## Proteome of the wild-type male mouse submandibular gland (rows 1–452 of 3616)

Submandibular glands from six-month-old wild-type male mice were profiled by TMT-based global proteomics, as controls in a study of the O-glycosylation enzyme GalNAc-T3 (Galnt3). In male mice this gland has large, androgen-dependent granular convoluted tubules. These tubules store kallikrein-related proteases and growth factors such as EGF and NGF.

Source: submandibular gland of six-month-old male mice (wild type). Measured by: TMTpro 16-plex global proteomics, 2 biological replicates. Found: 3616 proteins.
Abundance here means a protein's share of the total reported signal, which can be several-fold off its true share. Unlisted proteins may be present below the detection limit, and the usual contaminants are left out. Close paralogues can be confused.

- Kallikrein 1-related peptidase b9 (Klk1b9)  2%
- Kallikrein 1-related peptidase b11 (Klk1b11)  1.3%
- Kallikrein 1-related peptidase b22 (Klk1b22)  1.3%
- Kallikrein 1-related peptidase b27 (Klk1b27)  1.1%
- Kallikrein 1-related peptidase b8 (Klk1b8)  1.1%
- Myosin-11 (Myh11)  1%
- Kallikrein 1-related peptidase b16 (Klk1b16)  0.77%
- Albumin (Alb)  0.7%
- Kallikrein-1 (Klk1)  0.69%
- Protein disulfide-isomerase (P4hb)  0.68%
- Actin, aortic smooth muscle (Acta2)  0.63%
- Endoplasmic reticulum chaperone BiP (Hspa5)  0.63%
- Sodium/potassium-transporting ATPase subunit alpha-1 (Atp1a1)  0.59%
- Kallikrein 1-related peptidase-like b4 (Klk1b4)  0.54%
- Kallikrein 1-related peptidase b26 (Klk1b26)  0.52%
- Keratin, type II cytoskeletal 8 (Krt8)  0.5%
- Keratin, type II cytoskeletal 7 (Krt7)  0.49%
- Spectrin alpha chain, non-erythrocytic 1 (Sptan1)  0.48%
- Pro-epidermal growth factor (Egf)  0.47%
- Keratin, type I cytoskeletal 18 (Krt18)  0.46%
- Kallikrein 1-related peptidase b1 (Klk1b1)  0.45%
- Hemoglobin subunit beta-1 (Hbb-b1)  0.43%
- Lysosomal alpha-mannosidase (Man2b1)  0.43%
- Kallikrein 1-related peptidase b3 (Klk1b3)  0.42%
- Cytoplasmic dynein 1 heavy chain 1 (Dync1h1)  0.4%
- Plectin (Plec)  0.39%
- Filamin-A (Flna)  0.39%
- Ribosome-binding protein 1 (Rrbp1)  0.37%
- Pyruvate kinase PKM (Pkm)  0.35%
- Elongation factor 2 (Eef2)  0.34%
- Talin-1 (Tln1)  0.32%
- Tropomyosin alpha-1 chain (Tpm1)  0.32%
- Desmoplakin (Dsp)  0.32%
- Transitional endoplasmic reticulum ATPase (Vcp)  0.32%
- Myosin-9 (Myh9)  0.31%
- Endoplasmin (Hsp90b1)  0.31%
- Aconitate hydratase, mitochondrial (Aco2)  0.3%
- Alpha-actinin-4 (Actn4)  0.3%
- Alpha-enolase (Eno1)  0.3%
- Ras GTPase-activating-like protein IQGAP2 (Iqgap2)  0.3%
- Sarcoplasmic/endoplasmic reticulum calcium ATPase 3 (Atp2a3)  0.29%
- ATP synthase F(1) complex subunit alpha, mitochondrial (Atp5f1a)  0.29%
- Cysteine-rich secretory protein 3 (Crisp3)  0.29%
- Calreticulin (Calr)  0.29%
- Elongation factor 1-alpha 1 (Eef1a1)  0.29%
- Vigilin (Hdlbp)  0.28%
- Hypoxia up-regulated protein 1 (Hyou1)  0.28%
- Heat shock cognate 71 kDa protein (Hspa8)  0.28%
- Spectrin beta chain, non-erythrocytic 1 (Sptbn1)  0.28%
- Serotransferrin (Tf)  0.27%
- ATP synthase F(1) complex catalytic subunit beta, mitochondrial (Atp5f1b)  0.27%
- Clathrin heavy chain 1 (Cltc)  0.27%
- Hemoglobin subunit alpha (Hba)  0.26%
- Vinculin (Vcl)  0.25%
- Kallikrein 1-related peptidase b5 (Klk1b5)  0.25%
- Filamin-B (Flnb)  0.25%
- Phosphoglycerate kinase 1 (Pgk1)  0.25%
- Heat shock protein HSP 90-beta (Hsp90ab1)  0.25%
- Solute carrier family 12 member 2 (Slc12a2)  0.24%
- Annexin A6 (Anxa6)  0.24%
- Transketolase (Tkt)  0.24%
- Large ribosomal subunit protein eL6 (Rpl6)  0.24%
- Malate dehydrogenase, cytoplasmic (Mdh1)  0.23%
- Malate dehydrogenase, mitochondrial (Mdh2)  0.23%
- Tubulin alpha-1A chain (Tuba1a)  0.23%
- Glyceraldehyde-3-phosphate dehydrogenase (Gapdh)  0.23%
- Histone H1.2 (H1-2)  0.22%
- Fructose-bisphosphate aldolase A (Aldoa)  0.21%
- Calponin-1 (Cnn1)  0.2%
- Myosin-4 (Myh4)  0.2%
- Tubulin beta-4B chain (Tubb4b)  0.2%
- 14-3-3 protein zeta/delta (Ywhaz)  0.2%
- Protein disulfide-isomerase A4 (Pdia4)  0.2%
- Staphylococcal nuclease domain-containing protein 1 (Snd1)  0.19%
- Carbonic anhydrase 6 (Ca6)  0.19%
- Creatine kinase U-type, mitochondrial (Ckmt1)  0.19%
- Beta-nerve growth factor (Ngf)  0.19%
- Coatomer subunit alpha (Copa)  0.19%
- Large ribosomal subunit protein uL4 (Rpl4)  0.19%
- Small ribosomal subunit protein eS4 (Rps4x)  0.19%
- Nucleolin (Ncl)  0.19%
- 60 kDa heat shock protein, mitochondrial (Hspd1)  0.19%
- ADP/ATP translocase 2 (Slc25a5)  0.18%
- Transgelin (Tagln)  0.18%
- Peptidyl-prolyl cis-trans isomerase B (Ppib)  0.18%
- Protein ERGIC-53 (Lman1)  0.18%
- Transaldolase (Taldo1)  0.17%
- Small ribosomal subunit protein RACK1 (Rack1)  0.17%
- Kallikrein 1-related peptidase b24 (Klk1b24)  0.17%
- Glucose-6-phosphate isomerase (Gpi)  0.16%
- Glutathione S-transferase omega-1 (Gsto1)  0.16%
- Large ribosomal subunit protein uL3 (Rpl3)  0.16%
- Small ribosomal subunit protein uS3 (Rps3)  0.16%
- Basement membrane-specific heparan sulfate proteoglycan core protein (Hspg2)  0.15%
- Histone H4 (H4c1)  0.15%
- Triosephosphate isomerase (Tpi1)  0.15%
- Ras-related protein Rab-1A (Rab1a)  0.15%
- Eukaryotic translation initiation factor 3 subunit A (Eif3a)  0.15%
- Peptidyl-prolyl cis-trans isomerase A (Ppia)  0.15%
- Prelamin-A/C (Lmna)  0.15%
- Profilin-1 (Pfn1)  0.15%
- Isocitrate dehydrogenase [NADP], mitochondrial (Idh2)  0.15%
- Heterogeneous nuclear ribonucleoproteins A2/B1 (Hnrnpa2b1)  0.15%
- Nucleobindin-2 (Nucb2)  0.15%
- Ubiquitin-like modifier-activating enzyme 1 (Uba1)  0.15%
- NAD(P) transhydrogenase, mitochondrial (Nnt)  0.14%
- Cathepsin D (Ctsd)  0.14%
- Laminin subunit beta-2 (Lamb2)  0.14%
- Complement C3 (C3)  0.14%
- Stress-70 protein, mitochondrial (Hspa9)  0.14%
- Ras GTPase-activating-like protein IQGAP1 (Iqgap1)  0.14%
- Histone H3.1 (H3c1)  0.14%
- L-lactate dehydrogenase A chain (Ldha)  0.14%
- Mucin-like protein 2 (Mucl2)  0.14%
- Sodium/potassium-transporting ATPase subunit beta-1 (Atp1b1)  0.14%
- Large ribosomal subunit protein uL2 (Rpl8)  0.14%
- Small ribosomal subunit protein uS5 (Rps2)  0.14%
- Annexin A5 (Anxa5)  0.14%
- Small ribosomal subunit protein eS19 (Rps19)  0.14%
- Histone H1.0 (H1-0)  0.14%
- Acetyl-CoA acetyltransferase, mitochondrial (Acat1)  0.14%
- Methylmalonate-semialdehyde/malonate-semialdehyde dehydrogenase [acylating], mitochondrial (Aldh6a1)  0.14%
- Trifunctional enzyme subunit alpha, mitochondrial (Hadha)  0.14%
- Elongation factor 1-gamma (Eef1g)  0.14%
- Bifunctional glutamate/proline--tRNA ligase (Eprs1)  0.14%
- Heterogeneous nuclear ribonucleoprotein U (Hnrnpu)  0.14%
- UDP-glucose:glycoprotein glucosyltransferase 1 (Uggt1)  0.14%
- Epiplakin (Eppk1)  0.14%
- Large ribosomal subunit protein eL24 (Rpl24)  0.13%
- Actin, cytoplasmic 1 (Actb)  0.13%
- MICOS complex subunit Mic60 (Immt)  0.13%
- Small ribosomal subunit protein uS4 (Rps9)  0.13%
- Laminin subunit alpha-2 (Lama2)  0.13%
- Eukaryotic initiation factor 4A-II (Eif4a2)  0.13%
- Large ribosomal subunit protein eL8 (Rpl7a)  0.13%
- Sarcoplasmic/endoplasmic reticulum calcium ATPase 2 (Atp2a2)  0.13%
- Small ribosomal subunit protein uS9 (Rps16)  0.13%
- Peroxiredoxin-1 (Prdx1)  0.13%
- Destrin (Dstn)  0.13%
- Large ribosomal subunit protein uL10 (Rplp0)  0.12%
- Plastin-2 (Lcp1)  0.12%
- Adenosylhomocysteinase (Ahcy)  0.12%
- Nucleoside diphosphate kinase A (Nme1)  0.12%
- Apolipoprotein A-I (Apoa1)  0.12%
- Aspartate aminotransferase, mitochondrial (Got2)  0.12%
- General vesicular transport factor p115 (Uso1)  0.12%
- Cofilin-1 (Cfl1)  0.12%
- Moesin (Msn)  0.12%
- ATP synthase peripheral stalk subunit OSCP, mitochondrial (Atp5po)  0.12%
- Laminin subunit gamma-1 (Lamc1)  0.12%
- Large ribosomal subunit protein uL30 (Rpl7)  0.12%
- 14-3-3 protein epsilon (Ywhae)  0.12%
- Non-selective voltage-gated ion channel VDAC1 (Vdac1)  0.12%
- Myosin light chain kinase, smooth muscle (Mylk)  0.12%
- Tropomyosin beta chain (Tpm2)  0.12%
- Large ribosomal subunit protein uL13 (Rpl13a)  0.12%
- Glycogen phosphorylase, brain form (Pygb)  0.12%
- Coatomer subunit beta' (Copb2)  0.12%
- 2-oxoglutarate dehydrogenase complex component E1 (Ogdh)  0.11%
- Aldehyde dehydrogenase, mitochondrial (Aldh2)  0.11%
- Hexokinase-1 (Hk1)  0.11%
- Dolichyl-diphosphooligosaccharide--protein glycosyltransferase subunit 1 (Rpn1)  0.11%
- Coatomer subunit beta (Copb1)  0.11%
- Peroxiredoxin-5, mitochondrial (Prdx5)  0.11%
- Protein disulfide-isomerase A6 (Pdia6)  0.11%
- Medium-chain acyl-CoA ligase ACSF2, mitochondrial (Acsf2)  0.11%
- NADH-ubiquinone oxidoreductase 75 kDa subunit, mitochondrial (Ndufs1)  0.11%
- WD repeat-containing protein 1 (Wdr1)  0.11%
- Alpha-actinin-1 (Actn1)  0.11%
- Fibrillin-1 (Fbn1)  0.11%
- Polyadenylate-binding protein 1 (Pabpc1)  0.11%
- Superoxide dismutase [Cu-Zn] (Sod1)  0.11%
- Rab GDP dissociation inhibitor beta (Gdi2)  0.11%
- Alpha-aminoadipic semialdehyde synthase, mitochondrial (Aass)  0.1%
- Histone H2AX (H2ax)  0.1%
- Junction plakoglobin (Jup)  0.1%
- Coatomer subunit delta (Arcn1)  0.1%
- Annexin A2 (Anxa2)  0.1%
- Large ribosomal subunit protein uL16 (Rpl10)  0.1%
- ATP synthase F(1) complex subunit gamma, mitochondrial (Atp5f1c)  0.1%
- Small ribosomal subunit protein uS15 (Rps13)  0.1%
- Probable ATP-dependent RNA helicase DDX5 (Ddx5)  0.1%
- Pyruvate carboxylase, mitochondrial (Pc)  0.1%
- Large ribosomal subunit protein uL1 (Rpl10a)  0.1%
- Programmed cell death 6-interacting protein (Pdcd6ip)  0.1%
- Stalled ribosome sensor GCN1 (Gcn1)  0.1%
- N-acylneuraminate cytidylyltransferase (Cmas)  0.1%
- Aldo-keto reductase family 1 member B1 (Akr1b1)  0.099%
- Glutathione S-transferase Mu 2 (Gstm2)  0.098%
- Pregnancy zone protein (Pzp)  0.098%
- Heat shock 70 kDa protein 4 (Hspa4)  0.098%
- Small ribosomal subunit protein eS10 (Rps10)  0.098%
- Histone H1.4 (H1-4)  0.098%
- Protein-glutamine gamma-glutamyltransferase 2 (Tgm2)  0.098%
- Neprilysin (Mme)  0.098%
- Electron transfer flavoprotein subunit alpha, mitochondrial (Etfa)  0.097%
- Small ribosomal subunit protein eS1 (Rps3a)  0.097%
- Beta-hexosaminidase subunit beta (Hexb)  0.096%
- Annexin A1 (Anxa1)  0.096%
- Mitochondrial amidoxime reducing component 2 (Mtarc2)  0.096%
- Small ribosomal subunit protein eS6 (Rps6)  0.095%
- Aldehyde dehydrogenase family 3 member B2 (Aldh3b2)  0.095%
- Calmodulin-2 (Calm2)  0.095%
- Non-selective voltage-gated ion channel VDAC2 (Vdac2)  0.094%
- Long-chain specific acyl-CoA dehydrogenase, mitochondrial (Acadl)  0.094%
- Cytochrome b-c1 complex subunit 2, mitochondrial (Uqcrc2)  0.094%
- Collagen alpha-1(VI) chain (Col6a1)  0.093%
- Peroxiredoxin-6 (Prdx6)  0.093%
- Hemopexin (Hpx)  0.093%
- Glutathione S-transferase Mu 1 (Gstm1)  0.092%
- Electrogenic aspartate/glutamate antiporter SLC25A12, mitochondrial (Slc25a12)  0.091%
- Fumarate hydratase, mitochondrial (Fh)  0.091%
- Eukaryotic translation initiation factor 4 gamma 1 (Eif4g1)  0.091%
- Neutral alpha-glucosidase AB (Ganab)  0.091%
- Valine--tRNA ligase (Vars1)  0.091%
- Succinate--CoA ligase [ADP/GDP-forming] subunit alpha, mitochondrial (Suclg1)  0.09%
- Superoxide dismutase [Mn], mitochondrial (Sod2)  0.09%
- Succinate--CoA ligase [GDP-forming] subunit beta, mitochondrial (Suclg2)  0.089%
- Succinyl-CoA:3-ketoacid coenzyme A transferase 1, mitochondrial (Oxct1)  0.089%
- Asparagine synthetase [glutamine-hydrolyzing] (Asns)  0.089%
- Catenin alpha-1 (Ctnna1)  0.088%
- Enoyl-CoA hydratase, mitochondrial (Echs1)  0.088%
- Nucleophosmin (Npm1)  0.088%
- Succinate dehydrogenase [ubiquinone] flavoprotein subunit, mitochondrial (Sdha)  0.087%
- 6-phosphogluconate dehydrogenase, decarboxylating (Pgd)  0.087%
- Large ribosomal subunit protein eL28 (Rpl28)  0.087%
- Cysteine and glycine-rich protein 1 (Csrp1)  0.087%
- Calnexin (Canx)  0.086%
- Dolichyl-diphosphooligosaccharide--protein glycosyltransferase subunit 2 (Rpn2)  0.086%
- Propionyl-CoA carboxylase alpha chain, mitochondrial (Pcca)  0.086%
- Elongation factor Tu, mitochondrial (Tufm)  0.086%
- Trifunctional enzyme subunit beta, mitochondrial (Hadhb)  0.085%
- Large ribosomal subunit protein uL5 (Rpl11)  0.085%
- Small ribosomal subunit protein eS8 (Rps8)  0.085%
- C-1-tetrahydrofolate synthase, cytoplasmic (Mthfd1)  0.085%
- Large ribosomal subunit protein uL11 (Rpl12)  0.084%
- 3-ketoacyl-CoA thiolase, mitochondrial (Acaa2)  0.084%
- Proliferation-associated protein 2G4 (Pa2g4)  0.084%
- Catalase (Cat)  0.084%
- Dihydrolipoyllysine-residue succinyltransferase component of 2-oxoglutarate dehydrogenase complex, mitochondrial (Dlst)  0.083%
- Integrin alpha-6 (Itga6)  0.083%
- Small ribosomal subunit protein uS17 (Rps11)  0.083%
- Eukaryotic translation initiation factor 3 subunit C (Eif3c)  0.082%
- Phosphoglycerate mutase 1 (Pgam1)  0.082%
- Prohibitin-2 (Phb2)  0.081%
- Carboxypeptidase Q (Cpq)  0.081%
- Dihydrolipoyl dehydrogenase, mitochondrial (Dld)  0.081%
- Prohibitin 1 (Phb1)  0.081%
- Aminopeptidase N (Anpep)  0.081%
- Gelsolin (Gsn)  0.081%
- Small ribosomal subunit protein uS13 (Rps18)  0.081%
- Large ribosomal subunit protein uL18 (Rpl5)  0.081%
- Large ribosomal subunit protein eL27 (Rpl27)  0.081%
- Unconventional myosin-Ic (Myo1c)  0.08%
- Lamin-B2 (Lmnb2)  0.08%
- Cytosol aminopeptidase (Lap3)  0.08%
- Large ribosomal subunit protein uL14 (Rpl23)  0.08%
- Heterogeneous nuclear ribonucleoprotein M (Hnrnpm)  0.08%
- Lumican (Lum)  0.079%
- Coatomer subunit gamma-1 (Copg1)  0.079%
- AP-1 complex subunit beta-1 (Ap1b1)  0.079%
- 4-trimethylaminobutyraldehyde dehydrogenase (Aldh9a1)  0.079%
- Nidogen-1 (Nid1)  0.079%
- Large ribosomal subunit protein eL32 (Rpl32)  0.079%
- Transgelin-2 (Tagln2)  0.078%
- Decorin (Dcn)  0.078%
- Large ribosomal subunit protein uL23 (Rpl23a)  0.078%
- Electron transfer flavoprotein subunit beta (Etfb)  0.078%
- Prominin-2 (Prom2)  0.077%
- ATP-dependent RNA helicase DDX3X (Ddx3x)  0.076%
- DnaJ homolog subfamily C member 3 (Dnajc3)  0.076%
- Heterogeneous nuclear ribonucleoprotein K (Hnrnpk)  0.076%
- T-complex protein 1 subunit zeta (Cct6a)  0.075%
- Large ribosomal subunit protein uL24 (Rpl26)  0.075%
- Cullin-associated NEDD8-dissociated protein 1 (Cand1)  0.075%
- Periostin (Postn)  0.075%
- Prosaposin (Psap)  0.075%
- Cytochrome c, somatic (Cycs)  0.074%
- Large ribosomal subunit protein P2 (Rplp2)  0.074%
- Dihydrolipoyllysine-residue acetyltransferase component of pyruvate dehydrogenase complex, mitochondrial (Dlat)  0.074%
- Large ribosomal subunit protein eL18 (Rpl18)  0.074%
- Heterogeneous nuclear ribonucleoprotein Q (Syncrip)  0.074%
- Signal recognition particle subunit SRP54 (Srp54)  0.073%
- Vesicle-fusing ATPase (Nsf)  0.073%
- Glutathione peroxidase 1 (Gpx1)  0.073%
- Large ribosomal subunit protein eL21 (Rpl21)  0.072%
- Glycerol-3-phosphate dehydrogenase [NAD(+)], cytoplasmic (Gpd1)  0.072%
- Large ribosomal subunit protein eL15 (Rpl15)  0.072%
- Parkinson disease protein 7 homolog (Park7)  0.072%
- Large ribosomal subunit protein eL19 (Rpl19)  0.072%
- Peptidyl-prolyl cis-trans isomerase FKBP2 (Fkbp2)  0.072%
- GTP:AMP phosphotransferase AK3, mitochondrial (Ak3)  0.072%
- Rho GDP-dissociation inhibitor 1 (Arhgdia)  0.071%
- Phosphoglucomutase-1 (Pgm1)  0.071%
- Protein NipSnap homolog 2 (Nipsnap2)  0.071%
- Cytochrome b-c1 complex subunit 1, mitochondrial (Uqcrc1)  0.071%
- T-complex protein 1 subunit gamma (Cct3)  0.071%
- T-complex protein 1 subunit delta (Cct4)  0.071%
- Transforming protein RhoA (Rhoa)  0.071%
- NADH dehydrogenase [ubiquinone] iron-sulfur protein 3, mitochondrial (Ndufs3)  0.071%
- Alcohol dehydrogenase class-3 (Adh5)  0.071%
- Poly(rC)-binding protein 1 (Pcbp1)  0.071%
- Glycerol-3-phosphate dehydrogenase 1-like protein (Gpd1l)  0.07%
- High mobility group protein B1 (Hmgb1)  0.07%
- Microtubule-actin cross-linking factor 1, isoforms 1/2/3/4 (Macf1)  0.07%
- Citrate synthase, mitochondrial (Cs)  0.07%
- Translationally-controlled tumor protein (Tpt1)  0.07%
- Aspartate--tRNA ligase, cytoplasmic (Dars1)  0.069%
- Signal peptidase complex subunit 2 (Spcs2)  0.069%
- Kinesin-1 heavy chain (Kif5b)  0.068%
- Arginine--tRNA ligase, cytoplasmic (Rars1)  0.068%
- Large ribosomal subunit protein eL20 (Rpl18a)  0.068%
- Ribonuclease inhibitor (Rnh1)  0.068%
- Solute carrier family 25 member 3 (Slc25a3)  0.068%
- Leucine-rich repeat-containing protein 59 (Lrrc59)  0.068%
- Hydroxyacyl-coenzyme A dehydrogenase, mitochondrial (Hadh)  0.068%
- Collagen alpha-2(I) chain (Col1a2)  0.068%
- Isocitrate dehydrogenase [NAD] subunit alpha, mitochondrial (Idh3a)  0.068%
- Phenylalanine--tRNA ligase beta subunit (Farsb)  0.068%
- Pyruvate dehydrogenase E1 component subunit alpha, somatic form, mitochondrial (Pdha1)  0.068%
- Small ribosomal subunit protein eS25 (Rps25)  0.067%
- Tumor protein D52 (Tpd52)  0.067%
- Collagen alpha-2(VI) chain (Col6a2)  0.067%
- 10 kDa heat shock protein, mitochondrial (Hspe1)  0.067%
- Protein Niban 2 (Niban2)  0.067%
- Collagen alpha-1(I) chain (Col1a1)  0.066%
- Adenylyl cyclase-associated protein 1 (Cap1)  0.066%
- Small ribosomal subunit protein eS17 (Rps17)  0.065%
- Lipopolysaccharide-responsive and beige-like anchor protein (Lrba)  0.065%
- Glucosidase 2 subunit beta (Prkcsh)  0.065%
- Myosin light polypeptide 6 (Myl6)  0.065%
- Isovaleryl-CoA dehydrogenase, mitochondrial (Ivd)  0.065%
- T-complex protein 1 subunit epsilon (Cct5)  0.065%
- Large ribosomal subunit protein eL33 (Rpl35a)  0.065%
- Large ribosomal subunit protein uL29 (Rpl35)  0.065%
- Radixin (Rdx)  0.065%
- Pyruvate dehydrogenase E1 component subunit beta, mitochondrial (Pdhb)  0.064%
- Laminin subunit beta-1 (Lamb1)  0.064%
- Desmoglein-2 (Dsg2)  0.064%
- Oxysterol-binding protein 1 (Osbp)  0.064%
- Asparagine--tRNA ligase, cytoplasmic (Nars1)  0.064%
- Annexin A4 (Anxa4)  0.063%
- ADP-ribosylation factor 5 (Arf5)  0.063%
- Alpha-aminoadipic semialdehyde dehydrogenase (Aldh7a1)  0.063%
- Carbonyl reductase [NADPH] 1 (Cbr1)  0.063%
- Eukaryotic initiation factor 4A-I (Eif4a1)  0.063%
- ATP synthase peripheral stalk subunit b, mitochondrial (Atp5pb)  0.063%
- Succinate--CoA ligase [ADP-forming] subunit beta, mitochondrial (Sucla2)  0.063%
- Creatine kinase M-type (Ckm)  0.063%
- Lysine--tRNA ligase (Kars1)  0.062%
- Synaptic vesicle membrane protein VAT-1 homolog (Vat1)  0.062%
- Small ribosomal subunit protein uS12 (Rps23)  0.062%
- Cytochrome c oxidase subunit 5B, mitochondrial (Cox5b)  0.062%
- Syntaxin-7 (Stx7)  0.062%
- Ester hydrolase C11orf54 homolog (Q91V76)  0.061%
- Succinate dehydrogenase [ubiquinone] iron-sulfur subunit, mitochondrial (Sdhb)  0.061%
- T-complex protein 1 subunit theta (Cct8)  0.061%
- Heat shock protein HSP 90-alpha (Hsp90aa1)  0.061%
- Leucine-rich PPR motif-containing protein, mitochondrial (Lrpprc)  0.061%
- Aldehyde dehydrogenase 1A1 (Aldh1a1)  0.061%
- Myosin regulatory light chain 12B (Myl12b)  0.06%
- Isoleucine--tRNA ligase, cytoplasmic (Iars1)  0.06%
- D-3-phosphoglycerate dehydrogenase (Phgdh)  0.06%
- ATP-dependent 6-phosphofructokinase, muscle type (Pfkm)  0.06%
- Carboxylesterase 1D (Ces1d)  0.06%
- ATP synthase peripheral stalk subunit d, mitochondrial (Atp5pd)  0.06%
- Laminin subunit alpha-5 (Lama5)  0.059%
- Leukotriene A-4 hydrolase (Lta4h)  0.059%
- Signal recognition particle receptor subunit alpha (Srpra)  0.059%
- Epoxide hydrolase 1 (Ephx1)  0.059%
- Stress-induced-phosphoprotein 1 (Stip1)  0.059%
- ATP-binding cassette sub-family E member 1 (Abce1)  0.058%
- Alanine--tRNA ligase, cytoplasmic (Aars1)  0.058%
- Mesencephalic astrocyte-derived neurotrophic factor (Manf)  0.058%
- Fibrinogen alpha chain (Fga)  0.058%
- Oxidation resistance protein 1 (Oxr1)  0.058%
- Large ribosomal subunit protein eL34 (Rpl34)  0.058%
- 14-3-3 protein theta (Ywhaq)  0.058%
- Large ribosomal subunit protein eL37 (Rpl37)  0.058%
- Aldehyde dehydrogenase, cytosolic 1 (Aldh1a7)  0.058%
- Cytochrome b-c1 complex subunit Rieske, mitochondrial (Uqcrfs1)  0.057%
- Dipeptidyl peptidase 3 (Dpp3)  0.057%
- Dihydropyrimidinase-related protein 3 (Dpysl3)  0.057%
- Cytochrome P450 2F2 (Cyp2f2)  0.057%
- Electron transfer flavoprotein-ubiquinone oxidoreductase, mitochondrial (Etfdh)  0.056%
- Ornithine aminotransferase, mitochondrial (Oat)  0.056%
- NADH dehydrogenase [ubiquinone] flavoprotein 1, mitochondrial (Ndufv1)  0.056%
- Thioredoxin (Txn)  0.056%
- Threonine--tRNA ligase 1, cytoplasmic (Tars1)  0.056%
- T-complex protein 1 subunit beta (Cct2)  0.056%
- Apoptosis facilitator Bcl-2-like protein 14 (Bcl2l14)  0.056%
- Phosphoenolpyruvate carboxykinase [GTP], mitochondrial (Pck2)  0.055%
- Endoplasmic reticulum resident protein 44 (Erp44)  0.055%
- Acidic leucine-rich nuclear phosphoprotein 32 family member A (Anp32a)  0.055%
- Dynamin-2 (Dnm2)  0.055%
- LIM and SH3 domain protein 1 (Lasp1)  0.055%
- Arfaptin-1 (Arfip1)  0.055%
- Major vault protein (Mvp)  0.054%
- Propionyl-CoA carboxylase beta chain, mitochondrial (Pccb)  0.054%
- Cytochrome c oxidase subunit 4 isoform 1, mitochondrial (Cox4i1)  0.054%
- Small ribosomal subunit protein uS2 (Rpsa)  0.054%
- RNA-splicing ligase RtcB homolog (Rtcb)  0.054%
- Glycerol-3-phosphate dehydrogenase, mitochondrial (Gpd2)  0.054%
- Beta-1-syntrophin (Sntb1)  0.054%
- Guanine nucleotide-binding protein G(I)/G(S)/G(T) subunit beta-2 (Gnb2)  0.054%
- V-type proton ATPase catalytic subunit A (Atp6v1a)  0.054%
- Epithelial cell adhesion molecule (Epcam)  0.053%
- Spliceosome RNA helicase Ddx39b (Ddx39b)  0.053%
- Apoptosis-inducing factor 1, mitochondrial (Aifm1)  0.053%
- Leukocyte elastase inhibitor A (Serpinb1a)  0.053%
- Peroxiredoxin-2 (Prdx2)  0.053%
- T-complex protein 1 subunit alpha (Tcp1)  0.053%
- Annexin A11 (Anxa11)  0.053%
- ATP synthase peripheral stalk subunit F6, mitochondrial (Atp5pf)  0.053%
- Glutamate dehydrogenase 1, mitochondrial (Glud1)  0.053%
- Glucose-6-phosphate 1-dehydrogenase X (G6pdx)  0.053%
- Leucine--tRNA ligase, cytoplasmic (Lars1)  0.052%
- Annexin A7 (Anxa7)  0.052%
- Eukaryotic peptide chain release factor GTP-binding subunit ERF3A (Gspt1)  0.052%
- Sorbin and SH3 domain-containing protein 2 (Sorbs2)  0.052%
- Transmembrane emp24 domain-containing protein 9 (Tmed9)  0.052%
- Methylcrotonoyl-CoA carboxylase subunit alpha, mitochondrial (Mccc1)  0.052%
- Puromycin-sensitive aminopeptidase (Npepps)  0.052%
- Insulin-degrading enzyme (Ide)  0.052%
- Biglycan (Bgn)  0.052%
- ATP-dependent RNA helicase DDX1 (Ddx1)  0.051%
- Dolichyl-diphosphooligosaccharide--protein glycosyltransferase 48 kDa subunit (Ddost)  0.051%
- Small ribosomal subunit protein eS7 (Rps7)  0.051%
- Large ribosomal subunit protein uL15 (Rpl27a)  0.051%
- T-complex protein 1 subunit eta (Cct7)  0.051%
- Cytoplasmic aconitate hydratase (Aco1)  0.051%
- Elongation factor 1-delta (Eef1d)  0.051%
- Erlin-2 (Erlin2)  0.05%
- Non-POU domain-containing octamer-binding protein (Nono)  0.05%
- Ras-related protein Rab-2A (Rab2a)  0.05%
- Short/branched chain specific acyl-CoA dehydrogenase, mitochondrial (Acadsb)  0.05%
- EH domain-containing protein 4 (Ehd4)  0.05%
- Caveolae-associated protein 1 (Cavin1)  0.05%
- Lipoamide acyltransferase component of branched-chain alpha-keto acid dehydrogenase complex, mitochondrial (Dbt)  0.05%
- Ras-related C3 botulinum toxin substrate 1 (Rac1)  0.05%
- Golgi apparatus protein 1 (Glg1)  0.05%
- Small ribosomal subunit protein uS8 (Rps15a)  0.049%
- Large ribosomal subunit protein uL6 (Rpl9)  0.049%
- Lon protease homolog, mitochondrial (Lonp1)  0.049%
- Short-chain specific acyl-CoA dehydrogenase, mitochondrial (Acads)  0.049%
- Very long-chain specific acyl-CoA dehydrogenase, mitochondrial (Acadvl)  0.049%
- Hsc70-interacting protein (St13)  0.049%
- Integrin beta-1 (Itgb1)  0.049%
- Delta-1-pyrroline-5-carboxylate synthase (Aldh18a1)  0.049%
- Cytochrome c oxidase subunit 5A, mitochondrial (Cox5a)  0.049%
- Creatine kinase B-type (Ckb)  0.049%
- Endoplasmic reticulum transmembrane helix translocase (Atp13a1)  0.049%

The top of the list is dominated by members of the kallikrein 1-related peptidase family (Klk1b9, Klk1b11, Klk1b22, Klk1b27, Klk1b8 and others), and pro-EGF also ranks high. All of these are hallmark products of the male granular convoluted tubules. Myosin-11 and smooth-muscle actin point to myoepithelial cells, and hemoglobin and albumin to blood in the tissue.